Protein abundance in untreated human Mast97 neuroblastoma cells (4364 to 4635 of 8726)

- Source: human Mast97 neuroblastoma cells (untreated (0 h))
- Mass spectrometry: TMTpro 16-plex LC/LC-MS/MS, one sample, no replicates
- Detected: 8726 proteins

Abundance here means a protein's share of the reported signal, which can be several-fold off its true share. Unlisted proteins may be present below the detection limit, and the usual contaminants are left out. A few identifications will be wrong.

rank	symbol	protein_name	share (ppm)
4364	TWF2	Twinfilin-2	24
4365	SQLE	Squalene monooxygenase	24
4366	GPC6	Glypican-6	24
4367	MED15	Mediator of RNA polymerase II transcription subunit 15	24
4368	CDIPT	CDP-diacylglycerol--inositol 3-phosphatidyltransferase	24
4369	CFAP298-TCP10L	CFAP298-TCP10L readthrough	24
4370	RAP2A	Ras-related protein Rap-2a	24
4371	PDXDC1	Pyridoxal-dependent decarboxylase domain-containing protein 1	23
4372	ERLEC1	Endoplasmic reticulum lectin 1	23
4373	RIOK1	Serine/threonine-protein kinase RIO1	23
4374	CENPC	Centromere protein C	23
4375	PWWP3A	PWWP domain-containing DNA repair factor 3A	23
4376	CELSR3	Cadherin EGF LAG seven-pass G-type receptor 3	23
4377	MTERF3	Transcription termination factor 3, mitochondrial	23
4378	DYRK1B	Dual specificity tyrosine-phosphorylation-regulated kinase 1B	23
4379	VAMP4	Vesicle-associated membrane protein 4	23
4380	POP1	Ribonucleases P/MRP protein subunit POP1	23
4381	BMP1	Bone morphogenetic protein 1	23
4382	MANBA	Beta-mannosidase	23
4383	PRKACB	cAMP-dependent protein kinase catalytic subunit beta	23
4384	CPOX	Oxygen-dependent coproporphyrinogen-III oxidase, mitochondrial	23
4385	ADAM22	Disintegrin and metalloproteinase domain-containing protein 22	23
4386	ASAP1	Arf-GAP with SH3 domain, ANK repeat and PH domain-containing protein 1	23
4387	XPO6	Exportin-6	23
4388	CAMK2B	Calcium/calmodulin-dependent protein kinase type II subunit beta	23
4389	TGOLN2	Trans-Golgi network integral membrane protein 2	23
4390	EIF4E2_233421126_229aa		23
4391	GTPBP2	GTP-binding protein 2	23
4392	TXNDC17	Thioredoxin domain-containing protein 17	23
4393	UBXN6	UBX domain-containing protein 6	23
4394	MCM10	Protein MCM10 homolog	23
4395	PHF2	Lysine-specific demethylase PHF2	23
4396	NKTR	NK-tumor recognition protein	23
4397	STOM	Stomatin	23
4398	GPM6B	Neuronal membrane glycoprotein M6-b	23
4399	ADCYAP1R1	Pituitary adenylate cyclase-activating polypeptide type I receptor	23
4400	NOP10	H/ACA ribonucleoprotein complex subunit 3	23
4401	INTS10	Integrator complex subunit 10	23
4402	PHF5A	PHD finger-like domain-containing protein 5A	23
4403	PRPF38A	Pre-mRNA-splicing factor 38A	23
4404	TTC28	Tetratricopeptide repeat protein 28	23
4405	ALG13	UDP-N-acetylglucosamine transferase subunit ALG13	23
4406	RWDD4	RWD domain-containing protein 4	23
4407	PNMA8A	Paraneoplastic antigen-like protein 8A	23
4408	GPATCH1	G patch domain-containing protein 1	23
4409	TCF25	Ribosome quality control complex subunit TCF25	23
4410	NOL4L	Nucleolar protein 4-like	23
4411	STK38L	Serine/threonine-protein kinase 38-like	23
4412	RLIM	E3 ubiquitin-protein ligase RLIM	23
4413	GSTZ1	Maleylacetoacetate isomerase	23
4414	XYLB	Xylulose kinase	23
4415	PNISR	Arginine/serine-rich protein PNISR	23
4416	SLC27A1	Long-chain fatty acid transport protein 1	23
4417	KAT6B	Histone acetyltransferase KAT6B	23
4418	EIF2AK3	Eukaryotic translation initiation factor 2-alpha kinase 3	23
4419	MYD88	Myeloid differentiation primary response protein MyD88	23
4420	ASB6	Ankyrin repeat and SOCS box protein 6	23
4421	CWC22	Pre-mRNA-splicing factor CWC22 homolog	23
4422	TENM3	Teneurin-3	23
4423	TERF2	Telomeric repeat-binding factor 2	23
4424	PDP1	[Pyruvate dehydrogenase [acetyl-transferring]]-phosphatase 1, mitochondrial	23
4425	IQGAP3	Ras GTPase-activating-like protein IQGAP3	23
4426	SLC38A9	Neutral amino acid transporter 9	23
4427	PKP2	Plakophilin-2	23
4428	ARHGEF11	Rho guanine nucleotide exchange factor 11	23
4429	TRAPPC12	Trafficking protein particle complex subunit 12	23
4430	STUB1	E3 ubiquitin-protein ligase CHIP	23
4431	WDR11	WD repeat-containing protein 11	23
4432	TEAD3	Transcriptional enhancer factor TEF-5	23
4433	AMER2	APC membrane recruitment protein 2	23
4434	RANBP9	Ran-binding protein 9	23
4435	Q9H224	N-MYC	23
4436	CLPTM1L	Lipid scramblase CLPTM1L	23
4437	JPH4	Junctophilin-4	23
4438	IRF2BP2	Interferon regulatory factor 2-binding protein 2	23
4439	RRAS2	Ras-related protein R-Ras2	23
4440	GUK1	Guanylate kinase	23
4441	DMD	Dystrophin	23
4442	TMEM259	Membralin	23
4443	ITPK1	Inositol-tetrakisphosphate 1-kinase	23
4444	GFOD2	Glucose-fructose oxidoreductase domain-containing protein 2	23
4445	URB2	Unhealthy ribosome biogenesis protein 2 homolog	23
4446	HMGB3	High mobility group protein B3	23
4447	ECE1	Endothelin-converting enzyme 1	23
4448	MRPL50	Large ribosomal subunit protein mL50	23
4449	GCC1	GRIP and coiled-coil domain-containing protein 1	23
4450	WAC	WW domain-containing adapter protein with coiled-coil	23
4451	AURKA	Aurora kinase A	23
4452	PRR14L	Protein PRR14L	23
4453	KIF20B	Kinesin-like protein KIF20B	23
4454	MTCL2	Microtubule cross-linking factor 2	23
4455	KBTBD11	Kelch repeat and BTB domain-containing protein 11	23
4456	EVL	Ena/VASP-like protein	23
4457	URB1	Nucleolar pre-ribosomal-associated protein 1	23
4458	IFT88	Intraflagellar transport protein 88 homolog	23
4459	LNPEP	Leucyl-cystinyl aminopeptidase	23
4460	ISCU	Iron-sulfur cluster assembly enzyme ISCU	23
4461	L3MBTL3	Lethal(3)malignant brain tumor-like protein 3	23
4462	B4DVE2	cDNA FLJ57498, highly similar to Homo sapiens mitochondrial ribosomal protein L2 (MRPL2), mRNA	23
4463	SARAF	Store-operated calcium entry-associated regulatory factor	23
4464	HEATR3	HEAT repeat-containing protein 3	23
4465	TATDN3	Deoxyribonuclease TATDN3	23
4466	ELAPOR1	Endosome/lysosome-associated apoptosis and autophagy regulator 1	23
4467	EXOSC8	Exosome complex component RRP43	23
4468	PLCB1	1-phosphatidylinositol 4,5-bisphosphate phosphodiesterase beta-1	23
4469	GINS2	DNA replication complex GINS protein PSF2	23
4470	WDR41	WD repeat-containing protein 41	22
4471	GPKOW	G-patch domain and KOW motifs-containing protein	22
4472	DECR2	Peroxisomal 2,4-dienoyl-CoA reductase [(3E)-enoyl-CoA-producing]	22
4473	HAT1	Histone acetyltransferase type B catalytic subunit	22
4474	Q2VIL8	RcCTAGE5	22
4475	BRCA1	Breast cancer type 1 susceptibility protein	22
4476	CEP78	Centrosomal protein of 78 kDa	22
4477	EBF1	Transcription factor COE1	22
4478	FAM193A	Protein FAM193A	22
4479	TK1	Thymidine kinase, cytosolic	22
4480	DGCR8	Microprocessor complex subunit DGCR8	22
4481	TRAPPC6B	Trafficking protein particle complex subunit 6B	22
4482	RCCD1	RCC1 domain-containing protein 1	22
4483	BPNT2	Golgi-resident adenosine 3',5'-bisphosphate 3'-phosphatase	22
4484	STK10	Serine/threonine-protein kinase 10	22
4485	RPUSD3	Mitochondrial mRNA pseudouridine synthase RPUSD3	22
4486	RIPOR1	Rho family-interacting cell polarization regulator 1	22
4487	MINPP1	Multiple inositol polyphosphate phosphatase 1	22
4488	RBSN	Rabenosyn-5	22
4489	BLOC1S4	Biogenesis of lysosome-related organelles complex 1 subunit 4	22
4490	ADRM1	Proteasomal ubiquitin receptor ADRM1	22
4491	LAMA2	Laminin subunit alpha-2	22
4492	TSC22D4	TSC22 domain family protein 4	22
4493	STK4	Serine/threonine-protein kinase 4	22
4494	TASOR2	Protein TASOR 2	22
4495	MLLT1	Protein ENL	22
4496	DOP1A	Protein DOP1A	22
4497	GCH1	GTP cyclohydrolase 1	22
4498	RNF114	E3 ubiquitin-protein ligase RNF114	22
4499	STXBP6	Syntaxin-binding protein 6	22
4500	ZNF354A	Zinc finger protein 354A	22
4501	SASS6	Spindle assembly abnormal protein 6 homolog	22
4502	LSG1	Large subunit GTPase 1 homolog	22
4503	LIN7C	Protein lin-7 homolog C	22
4504	NISCH	Nischarin	22
4505	B3GLCT	Beta-1,3-glucosyltransferase	22
4506	UIMC1	BRCA1-A complex subunit RAP80	22
4507	CAPZA1	F-actin-capping protein subunit alpha-1	22
4508	NAA30	N-alpha-acetyltransferase 30	22
4509	SETX	Probable helicase senataxin	22
4510	CALCA	Calcitonin gene-related peptide 1	22
4511	OSBPL9	Oxysterol-binding protein-related protein 9	22
4512	SH2D3C	SH2 domain-containing protein 3C	22
4513	MMTAG2	Multiple myeloma tumor-associated protein 2	22
4514	GCDH	Glutaryl-CoA dehydrogenase, mitochondrial	22
4515	HDAC9	Histone deacetylase 9	22
4516	POLR2F	DNA-directed RNA polymerases I, II, and III subunit RPABC2	22
4517	TTBK1	Tau-tubulin kinase 1	22
4518	FAM162A	Protein FAM162A	22
4519	ZDHHC17	Palmitoyltransferase ZDHHC17	22
4520	LYRM1	LYR motif-containing protein 1	22
4521	PHF21B	PHD finger protein 21B	22
4522	DIP2C	Disco-interacting protein 2 homolog C	22
4523	RNF123	E3 ubiquitin-protein ligase RNF123	22
4524	DNAJC5	DnaJ homolog subfamily C member 5	22
4525	RANBP6	Ran-binding protein 6	22
4526	KIF1C	Kinesin-like protein KIF1C	22
4527	COL6A6	Collagen alpha-6(VI) chain	22
4528	BECN1	Beclin-1	22
4529	R3HDM1	R3H domain-containing protein 1	22
4530	PRKAA2	5'-AMP-activated protein kinase catalytic subunit alpha-2	22
4531	PTBP2	Polypyrimidine tract-binding protein 2	22
4532	TBX3	T-box transcription factor TBX3	22
4533	MFSD10	Major facilitator superfamily domain-containing protein 10	22
4534	ZNF292	Zinc finger protein 292	22
4535	ZNRF2	E3 ubiquitin-protein ligase ZNRF2	22
4536	EVX1	Homeobox even-skipped homolog protein 1	22
4537	NANP	N-acylneuraminate-9-phosphatase	22
4538	CUX2	Homeobox protein cut-like 2	22
4539	GDAP1L1	Ganglioside-induced differentiation-associated protein 1-like 1	22
4540	SEPSECS	O-phosphoseryl-tRNA(Sec) selenium transferase	22
4541	DXO	Decapping and exoribonuclease protein	22
4542	ARK2N	Protein ARK2N	22
4543	LDLR	Low-density lipoprotein receptor	22
4544	AGFG1	Arf-GAP domain and FG repeat-containing protein 1	22
4545	DPH2	2-(3-amino-3-carboxypropyl)histidine synthase subunit 2	22
4546	FARP1	FERM, ARHGEF and pleckstrin domain-containing protein 1	22
4547	EML5	Echinoderm microtubule-associated protein-like 5	22
4548	IFT74	Intraflagellar transport protein 74 homolog	22
4549	MYO19	Unconventional myosin-XIX	22
4550	BLOC1S1	Biogenesis of lysosome-related organelles complex 1 subunit 1	22
4551	SCO2	Protein SCO2 homolog, mitochondrial	22
4552	KATNB1	Katanin p80 WD40 repeat-containing subunit B1	22
4553	SUPV3L1	ATP-dependent RNA helicase SUPV3L1, mitochondrial	22
4554	USP19	Ubiquitin carboxyl-terminal hydrolase 19	22
4555	POGK	Pogo transposable element with KRAB domain	22
4556	ZNHIT6	Box C/D snoRNA protein 1	22
4557	PFKFB2	6-phosphofructo-2-kinase/fructose-2,6-bisphosphatase 2	22
4558	ITCH	E3 ubiquitin-protein ligase Itchy homolog	22
4559	ACTR5	Actin-related protein 5	22
4560	HPCAL4	Hippocalcin-like protein 4	22
4561	CNOT4	CCR4-NOT transcription complex subunit 4	22
4562	RICTOR	Rapamycin-insensitive companion of mTOR	22
4563	NFIL3	Nuclear factor interleukin-3-regulated protein	22
4564	POT1	Protection of telomeres protein 1	22
4565	MTCH1	Mitochondrial carrier homolog 1	22
4566	TOM1	Target of Myb1 membrane trafficking protein	22
4567	AGO1	Protein argonaute-1	22
4568	LACTB2	Endoribonuclease LACTB2	22
4569	PHC1	Polyhomeotic-like protein 1	22
4570	SARDH	Sarcosine dehydrogenase, mitochondrial	22
4571	NCBP3	Nuclear cap-binding protein subunit 3	22
4572	AMMECR1	Nuclear protein AMMECR1	22
4573	POMGNT2	Protein O-linked-mannose beta-1,4-N-acetylglucosaminyltransferase 2	22
4574	RABL2A	Rab-like protein 2A	22
4575	ZNF622	Cytoplasmic 60S subunit biogenesis factor ZNF622	22
4576	CEP41	Centrosomal protein of 41 kDa	22
4577	RPA3	Replication protein A 14 kDa subunit	22
4578	PAPSS2	Bifunctional 3'-phosphoadenosine 5'-phosphosulfate synthase 2	21
4579	SPIN1	Spindlin-1	21
4580	B4DHL1	cDNA FLJ56078, highly similar to Suppressor of hairy wing homolog 4	21
4581	PARVA	Alpha-parvin	21
4582	CAPN5	Calpain-5	21
4583	DFFA	DNA fragmentation factor subunit alpha	21
4584	VPS53	Vacuolar protein sorting-associated protein 53 homolog	21
4585	LRWD1	Leucine-rich repeat and WD repeat-containing protein 1	21
4586	PCNT	Pericentrin	21
4587	IGBP1	Immunoglobulin-binding protein 1	21
4588	KCTD15	BTB/POZ domain-containing protein KCTD15	21
4589	SLC25A15	Mitochondrial ornithine transporter 1	21
4590	PCGF6	Polycomb group RING finger protein 6	21
4591	EXT2	Exostosin-2	21
4592	TAF5	Transcription initiation factor TFIID subunit 5	21
4593	HPS3	BLOC-2 complex member HPS3	21
4594	SLC4A2	Anion exchange protein 2	21
4595	DLX6	Homeobox protein DLX-6	21
4596	ZBTB33	Transcriptional regulator Kaiso	21
4597	HABP4	Intracellular hyaluronan-binding protein 4	21
4598	SORBS2	Sorbin and SH3 domain-containing protein 2	21
4599	ARMC8	Armadillo repeat-containing protein 8	21
4600	HOXD9	Homeobox protein Hox-D9	21
4601	THSD7A	Thrombospondin type-1 domain-containing protein 7A	21
4602	MND1	Meiotic nuclear division protein 1 homolog	21
4603	PKP4	Plakophilin-4	21
4604	PPIL3	Peptidyl-prolyl cis-trans isomerase-like 3	21
4605	KIAA1549	UPF0606 protein KIAA1549	21
4606	CTSC	Dipeptidyl peptidase 1	21
4607	BEND5	BEN domain-containing protein 5	21
4608	A0A3B3IU31	Deoxyhypusine synthase	21
4609	BRD8	Bromodomain-containing protein 8	21
4610	MRFAP1	MORF4 family-associated protein 1	21
4611	LONRF2	LON peptidase N-terminal domain and RING finger protein 2	21
4612	FRMPD3	FERM and PDZ domain-containing protein 3	21
4613	POLR1B	DNA-directed RNA polymerase I subunit RPA2	21
4614	EHD4	EH domain-containing protein 4	21
4615	ICA1	Islet cell autoantigen 1	21
4616	PPFIA2	Liprin-alpha-2	21
4617	THOC3	THO complex subunit 3	21
4618	INTS6	Integrator complex subunit 6	21
4619	NT5C3A	Cytosolic 5'-nucleotidase 3A	21
4620	NAGLU	Alpha-N-acetylglucosaminidase	21
4621	WBP4	WW domain-binding protein 4	21
4622	TOP3B	DNA topoisomerase 3-beta-1	21
4623	RIOK3	Serine/threonine-protein kinase RIO3	21
4624	DENND4C	DENN domain-containing protein 4C	21
4625	MIEF1	Mitochondrial dynamics protein MIEF1	21
4626	TMOD3	Tropomodulin-3	21
4627	PDSS1	All trans-polyprenyl-diphosphate synthase PDSS1	21
4628	REXO1	RNA exonuclease 1 homolog	21
4629	SETD1B	Histone-lysine N-methyltransferase SETD1B	21
4630	HOOK1	Protein Hook homolog 1	21
4631	IREB2	Iron-responsive element-binding protein 2	21
4632	PACS2	Phosphofurin acidic cluster sorting protein 2	21
4633	RIMOC1	RAB7A-interacting MON1-CCZ1 complex subunit 1	21
4634	WDR19	WD repeat-containing protein 19	21
4635	ATP9A	Probable phospholipid-transporting ATPase IIA	21